== Homo sapiens PEST proteolytic signal-containing nuclear protein (PCNP) (entries 1 to 232 of 930) ==

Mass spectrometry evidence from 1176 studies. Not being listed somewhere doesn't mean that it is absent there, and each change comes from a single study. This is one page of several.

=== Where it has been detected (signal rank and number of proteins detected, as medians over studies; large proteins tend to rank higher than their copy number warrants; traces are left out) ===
telencephalic organoids: #290 of 5900 (1 study)
neurons: #320 of 5800 (1 study)
double-positive cells: #350 of 5800 (1 study)
VCaP cells: #390 of 6300 (2 studies, 340 to 430)
iPSC-derived retinal pigment epithelium: #430 of 7600 (1 study)
anterior lens capsule: #380 of 5500 (1 study)
chorionic villus: #150 of 680 (1 study)
NT2 cells: #440 of 6100 (2 studies, 250 to 640)
QH cells: #340 of 3500 (1 study)
SEM cells: #520 of 8100 (1 study)
CD34+ hematopoietic stem/progenitor cells: #490 of 7000 (1 study)
NLF cells: #350 of 3600 (1 study)
embryoid bodies: #530 of 7200 (1 study)
EBC-1 cells: #470 of 5000 (2 studies, 260 to 680)
H1944 cells: #350 of 2700 (1 study)
BLM cells: #620 of 7700 (1 study)
NBL-S cells: #440 of 3900 (1 study)
Merkel cell carcinoma xenograft tumor (Homo sapiens with Mus musculus): #740 of 11000 (1 study)
lymphoma cell lines: #690 of 9100 (1 study)
MD55A3 cells: #640 of 7700 (1 study)
U1 cells (Homo sapiens with Human immunodeficiency virus 1): #600 of 6400 (1 study)
colon cancer cells: #590 of 6100 (1 study)
OCI cells: #420 of 2900 (1 study)
SK-MEL-147 cells: #700 of 8000 (1 study)
imBMEP-A cells: #490 of 3500 (1 study)
OVCAR-3 cells: #710 of 7300 (3 studies, 610 to 2500)
ERα-CALUX cells: #580 of 4700 (1 study)
melanoma: #740 of 7300 (3 studies, 480 to 3700)
OPM-2 cells: #780 of 8100 (1 study)
leukemic stem/progenitor cells: #760 of 7800 (1 study)
luminal progenitor cells: #660 of 5800 (1 study)
mobilized peripheral blood CD34+ cells: #800 of 8300 (1 study)
hematopoietic stem cells: #530 of 3500 (1 study)
PSN1 cells: #860 of 8900 (1 study)
Huh7 cells (Homo sapiens with SARS coronavirus): #750 of 6500 (1 study)
OCI-AML2 cells: #680 of 5200 (2 studies, 520 to 850)
KMS-34 cells: #640 of 4700 (1 study)
A375R cells: #710 of 5600 (1 study)
H1792 cells: #520 of 2900 (1 study)
H1975 cells: #540 of 3000 (1 study)
143B cells: #660 of 4500 (1 study)
HEK293 Flp-In cells: #900 of 8400 (1 study)
AMO-1 cells: #620 of 3900 (2 studies, 370 to 870)
LX-2 cells: #850 of 7300 (2 studies, 630 to 1100)
LP-1 cells: #910 of 8100 (1 study)
A2780 cells: #800 of 6100 (4 studies, 630 to 900)
prostate cancer cells: #860 of 7100 (3 studies, 780 to 2500)
PANC-1 and stellate cell co-culture: #480 of 2200 (1 study)
NIH:OVCAR-3 cells: #730 of 4900 (1 study)
hESC-derived organoids: #880 of 7200 (1 study)
RPMI-8226 cells: #820 of 6200 (2 studies, 680 to 960)
melanoma tumor: #540 of 2700 (1 study)
HEL cells: #770 of 5500 (1 study)
HEL92.1.7 cells: #800 of 5800 (1 study)
HD-MB03 cells: #690 of 4300 (2 studies, 630 to 760)
trophectoderm-like cells: #980 of 8600 (1 study)
HT-29 cells: #910 of 7100 (6 studies, 570 to 1600)
HCT-15 cells: #820 of 5900 (2 studies, 200 to 1400)
786-O cells: #500 of 2200 (1 study)
MOLM-13 cells: #940 of 7600 (2 studies, 680 to 1200)
AGS cells: #780 of 5300 (3 studies, 700 to 890)
neural stem cell spheroids: #560 of 2600 (1 study)
testis: #820 of 5700 (1 study)
brain organoids (Homo sapiens with Oropouche virus): #790 of 5200 (1 study)
SH-SY5Y cells: #920 of 7100 (15 studies, middle half 670 to 1200)
oral squamous cell carcinoma tissue: #450 of 1700 (1 study)
motor cortex: #610 of 3000 (1 study)
neural progenitor cells: #890 of 6500 (4 studies, 370 to 1200)
T-ALL cells: #760 of 4800 (2 studies, 680 to 840)
SIG-M5 cells: #840 of 5800 (1 study)
Huh7 xenograft tumor (Homo sapiens with Mus musculus): #740 of 4400 (1 study)
U937 cells: #820 of 5400 (6 studies, 520 to 1400)
H9 embryonic stem cells: #760 of 4600 (1 study)
ABC-1 cells: #650 of 3300 (1 study)
colorectal cancer organoids: #900 of 6200 (3 studies, 280 to 1300)
RS4;11 cells: #870 of 5800 (1 study)
HK-2 cells (Homo sapiens with Severe acute respiratory syndrome coronavirus 2): #750 of 4300 (1 study)
MCF7 and T47D cells: #980 of 7400 (1 study)
Flp-In T-REx 293 cells: #1000 of 8300 (1 study)
PLB-985 cells: #890 of 5900 (1 study)
ventricular zone: #590 of 2600 (1 study)
LNCaP AI cells: #950 of 6700 (1 study)
mammary xenograft tumor (Homo sapiens with Mus musculus): #1000 of 8100 (1 study)
SK-MEL-2 cells: #940 of 6600 (1 study)
SUM159PT cells: #880 of 5600 (5 studies, 860 to 1700)
iPSC-derived cardiomyocyte differentiation culture: #770 of 4400 (1 study)
chronic lymphocytic leukemia cells: #730 of 3800 (3 studies, 720 to 1600)
JSQ-3 cells: #670 of 3300 (1 study)
LPS141 cells: #960 of 6600 (1 study)
KCNR cells: #1100 of 8700 (1 study)
MM.1S cells: #900 of 5600 (8 studies, middle half 660 to 1100)
Huh7 cells (Homo sapiens with MERS coronavirus): #990 of 6900 (1 study)
22Rv1 cells: #850 of 5100 (9 studies, middle half 710 to 1100)
KM12L4a cells: #900 of 5600 (1 study)
induced pluripotent stem cells: #1000 of 7200 (19 studies, middle half 660 to 1500)
JHOC-5 cells: #1000 of 6900 (2 studies, 980 to 1000)
neural stem cells: #1100 of 8400 (2 studies, 1000 to 1200)
peripheral blood mononuclear cells: #950 of 5900 (5 studies, 560 to 1200)
BE(2)-C cells: #910 of 5400 (2 studies, 640 to 1200)
SW1463 cells: #1100 of 8600 (1 study)
VL-17A cells: #970 of 6100 (1 study)
PL-21 cells: #940 of 5700 (1 study)
CD4+ T cells: #890 of 5200 (4 studies, 680 to 2000)
Mono-Mac-6 cells: #960 of 6000 (1 study)
H460 cells: #860 of 4800 (2 studies, 340 to 1400)
ChiPS4 cells: #780 of 3900 (1 study)
pluripotent stem cells: #940 of 5600 (1 study)
SNU-C5 cells (Homo sapiens with Escherichia coli): #1200 of 9100 (1 study)
hTERT RPE-1 cells: #1100 of 7800 (2 studies, 620 to 1600)
blood serum: #460 of 1300 (1 study)
iPSC-derived neuronal cells: #1100 of 7600 (1 study)
PC-3 cells: #1100 of 6900 (7 studies, 860 to 3000)
SK-N-BE(2)-C cells: #870 of 4700 (1 study)
iPSC-derived dopaminergic neurons: #1200 of 8800 (1 study)
SW480 and SW620 cells: #770 of 3700 (1 study)
BT40 cells: #870 of 4600 (1 study)
NCI-H23 cells: #940 of 5400 (2 studies, 860 to 1000)
SK-N-BE(2) cells: #1000 of 6600 (2 studies, 630 to 1500)
EOL-1 cells: #990 of 5900 (1 study)
pluripotent stem cell-derived neurons: #820 of 4100 (1 study)
ES-2 cells: #910 of 4800 (1 study)
SQ20B cells: #740 of 3200 (1 study)
SNU-C5 cells: #1200 of 8000 (1 study)
K562 cells: #1000 of 6200 (20 studies, middle half 790 to 1300)
mammary epithelial and breast cancer cell lines: #860 of 4300 (1 study)
MAST109 cells: #1200 of 8700 (1 study)
aortic smooth muscle cells: #960 of 5300 (1 study)
Mast97 cells: #1200 of 8700 (1 study)
MV4-11 cells: #1100 of 6300 (6 studies, 470 to 1300)
HMy2.C1R cells: #1200 of 7700 (1 study)
293T cells (Homo sapiens with Severe acute respiratory syndrome coronavirus 2): #1200 of 7600 (1 study)
induced regulatory T cells: #800 of 3500 (1 study)
SCC61 cells: #780 of 3300 (1 study)
293T cells: #1200 of 7600 (1 study)
HAP1 cells: #1100 of 7000 (12 studies, middle half 950 to 1800)
HMEC-1 cells: #790 of 3300 (1 study)
outer foreskin: #340 of 600 (1 study)
SKOV3-IP1 cells: #1100 of 6300 (1 study)
KURAMOCHI cells: #970 of 5100 (1 study)
A549-ACE2 cells (Homo sapiens with Severe acute respiratory syndrome-related coronavirus): #1000 of 5700 (1 study)
A375 cells: #1000 of 5800 (15 studies, middle half 620 to 1400)
HEK293T cells: #1000 of 5300 (43 studies, middle half 740 to 1400)
HEK293A cells: #910 of 4400 (1 study)
B cells: #910 of 4400 (2 studies, 630 to 1200)
Flp-In 293 cells: #1200 of 7700 (1 study)
neural retina: #390 of 810 (1 study)
MM6 cells: #1100 of 5900 (1 study)
MOLT-4 cells: #1000 of 5600 (2 studies, 700 to 1400)
RKO cells: #1000 of 5200 (9 studies, middle half 920 to 1100)
QBI-293 cells: #1200 of 7000 (1 study)
T2 cells: #960 of 4700 (1 study)
SW620 cells: #1100 of 6500 (5 studies, 980 to 2400)
Ishikawa cells: #1000 of 5400 (2 studies, 450 to 1600)
A549-ACE2 cells (Homo sapiens with Severe acute respiratory syndrome coronavirus 2): #1100 of 5700 (3 studies, 890 to 1200)
uterine fluid: #690 of 2400 (1 study)
Ewing sarcoma cells: #1200 of 7300 (1 study)
umbilical cord blood: #660 of 2200 (1 study)
EA.hy926 cells: #1300 of 7900 (2 studies, 1100 to 1400)
Jurkat cells: #1100 of 5600 (19 studies, middle half 810 to 1300)
CD4+CCR6+ T cells: #1000 of 5000 (1 study)
mesenchymal stem cells: #1200 of 6900 (2 studies, 1100 to 1300)
OCI-AML3 cells: #940 of 4300 (3 studies, 380 to 1300)
LS174T cells: #980 of 4700 (2 studies, 940 to 1000)
SD-1 cells: #1100 of 5700 (1 study)
SW48 cells: #840 of 3400 (1 study)
BeWo b30 cells: #920 of 4000 (1 study)
DAOY cells: #1100 of 5900 (2 studies, 940 to 1300)
NCI-H660 cells: #1400 of 9500 (1 study)
THP-1 cells: #1000 of 5000 (16 studies, middle half 830 to 1600)
A549-ACE2 cells: #1100 of 5700 (3 studies, 940 to 1200)
MEG-01 cells: #1300 of 7300 (2 studies, 940 to 1600)
CaOV3 cells: #1000 of 5000 (1 study)
mesangial cells: #1200 of 6800 (1 study)
lung microvascular endothelial cells: #1000 of 4600 (1 study)
OMM2.5 cells: #860 of 3400 (1 study)
U2OS cells: #1100 of 5200 (18 studies, middle half 870 to 1600)
embryonic stem cells: #1200 of 7100 (6 studies, 640 to 2800)
pericytes (Homo sapiens with Severe acute respiratory syndrome coronavirus 2): #1200 of 6500 (1 study)
HaCaT cells (Homo sapiens with Human alphaherpesvirus 1): #1100 of 5800 (1 study)
K029A cells: #1200 of 6600 (1 study)
epidermis of skin equivalent: #900 of 3700 (1 study)
B-ALL cells: #640 of 1800 (1 study)
AC16 cells (Homo sapiens with Severe acute respiratory syndrome coronavirus 2): #990 of 4400 (1 study)
SKM-1 cells: #1200 of 6000 (1 study)
inner foreskin: #360 of 580 (1 study)
Panc-1 cells: #1100 of 5600 (8 studies, middle half 1000 to 1200)
ovarian clear cell carcinoma cells: #1200 of 6100 (1 study)
SK-MEL-239 cells: #1000 of 4700 (1 study)
naive T cells: #1100 of 5400 (1 study)
IGROV1 cells: #1100 of 5200 (1 study)
naive B cells: #870 of 3300 (2 studies, 830 to 900)
KG-1 cells: #1200 of 6000 (1 study)
tumor: #1200 of 6200 (1 study)
cancer cell lines: #1300 of 6900 (2 studies, 1200 to 1400)
Huh7 cells (Homo sapiens with Severe acute respiratory syndrome coronavirus 2): #1200 of 5900 (2 studies, 820 to 1500)
SW1990 cells: #1300 of 7000 (1 study)
bronchoalveolar lavage fluid: #580 of 1400 (2 studies, 540 to 630)
KG-1a cells: #1200 of 6000 (1 study)
prostate cancer organoids: #1300 of 7100 (1 study)
SET-2 cells: #1200 of 5900 (1 study)
HEK293 cells: #1200 of 5700 (50 studies, middle half 850 to 1800)
ME-1 cells: #1200 of 5800 (1 study)
SK-OV-3 cells: #970 of 3900 (5 studies, 140 to 1600)
GSC456 glioblastoma stem cells: #1300 of 7000 (1 study)
giant cell tumor of bone cells: #1300 of 7000 (1 study)
SK-N-SH cells (Homo sapiens with Severe acute respiratory syndrome coronavirus 2): #1100 of 4600 (1 study)
ML-2 cells: #1200 of 5800 (1 study)
H441 cells: #1400 of 7600 (3 studies, 1100 to 1600)
pericytes (Homo sapiens with Human immunodeficiency virus 1 with Severe acute respiratory syndrome coronavirus 2): #1300 of 6500 (1 study)
Caco-2 cells: #1100 of 5200 (5 studies, 340 to 1700)
BxPC-3 cells: #900 of 3300 (3 studies, 900 to 1100)
PNT1A cells: #1100 of 5300 (1 study)
U-87 MG cells: #1300 of 7400 (3 studies, 1100 to 1700)
AML cells: #1200 of 5800 (4 studies, 610 to 1700)
T cells: #970 of 3700 (7 studies, 720 to 1900)
iPSC-derived astrocytes (Homo sapiens with JC polyomavirus): #1400 of 7600 (1 study)
alveolar type 2 epithelial cells: #820 of 2600 (1 study)
intrahepatic cholangiocarcinoma cell lines: #830 of 2700 (1 study)
HUVEC: #1300 of 6300 (6 studies, 760 to 3700)
NB1 cells: #1500 of 8300 (2 studies, 1200 to 1700)
HFFF-TERT fibroblasts (Homo sapiens with human cytomegalovirus): #1400 of 7300 (1 study)
iPSC-derived midbrain dopaminergic neurons: #1300 of 6800 (2 studies, 610 to 2100)
NCI-H292 cells: #1300 of 6000 (1 study)
1BR3-hTERT cells: #1400 of 7400 (1 study)
bone marrow leukemic blasts: #760 of 2200 (1 study)
ALL-SIL cells: #950 of 3300 (1 study)
microglia: #1400 of 7200 (1 study)
OCI-AML5 cells: #1300 of 5900 (1 study)
HaCaT cells: #1200 of 4900 (6 studies, 810 to 1500)
THP-1 cells (Homo sapiens with Semliki Forest virus): #1200 of 4900 (1 study)
intermediate monocytes: #1100 of 4100 (1 study)
BJ-5ta cells: #1300 of 6400 (1 study)